# Sorbs1, sorbin and SH3 domain-containing protein 1, Cavia porcellus

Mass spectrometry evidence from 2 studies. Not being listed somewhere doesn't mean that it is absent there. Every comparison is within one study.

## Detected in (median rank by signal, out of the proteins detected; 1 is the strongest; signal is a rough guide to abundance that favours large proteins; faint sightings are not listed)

choroid | no. 1400 of 6700 (1 study)
sclera | no. 1900 of 6100 (1 study)
retina | no. 3100 of 6600 (1 study)

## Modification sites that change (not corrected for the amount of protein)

S487 phosphorylation (XP_023417271.1): left ventricle free wall of guinea pig hearts | aortic constriction plus isoproterenol heart failure vs sham control | 1.7-fold higher (n=4)
S487 phosphorylation (XP_023417271.1): left ventricle free wall of guinea pig hearts | SB p38 inhibitor treatment vs no inhibitor, both in aortic constriction plus isoproterenol heart failure | 1.6-fold lower (n=4)
S489 phosphorylation (XP_023417271.1): left ventricle free wall of guinea pig hearts | aortic constriction plus isoproterenol heart failure vs sham control | 1.3-fold higher (n=4)
S510 phosphorylation (XP_023417271.1): left ventricle free wall of guinea pig hearts | aortic constriction plus isoproterenol heart failure vs sham control | 1.4-fold higher (n=4)
S625 phosphorylation (XP_023417271.1): left ventricle free wall of guinea pig hearts | aortic constriction plus isoproterenol heart failure vs sham control | 2.1-fold higher (n=4)
S625 phosphorylation (XP_023417271.1): left ventricle free wall of guinea pig hearts | SB p38 inhibitor treatment vs no inhibitor, both in aortic constriction plus isoproterenol heart failure | 2.3-fold lower (n=4)
S825 phosphorylation (XP_023417271.1): left ventricle free wall of guinea pig hearts | aortic constriction plus isoproterenol heart failure vs sham control | 2.1-fold higher (n=4)
S863 phosphorylation (XP_023417271.1): left ventricle free wall of guinea pig hearts | aortic constriction plus isoproterenol heart failure vs sham control | 4.4-fold higher (n=4)
S863 phosphorylation (XP_023417271.1): left ventricle free wall of guinea pig hearts | SB p38 inhibitor treatment vs no inhibitor, both in aortic constriction plus isoproterenol heart failure | 3.9-fold lower (n=4)
T504 phosphorylation (XP_023417271.1): left ventricle free wall of guinea pig hearts | aortic constriction plus isoproterenol heart failure vs sham control | 1.5-fold lower (n=4)
T868 phosphorylation (XP_023417271.1): left ventricle free wall of guinea pig hearts | aortic constriction plus isoproterenol heart failure vs sham control | 2.4-fold higher (n=4)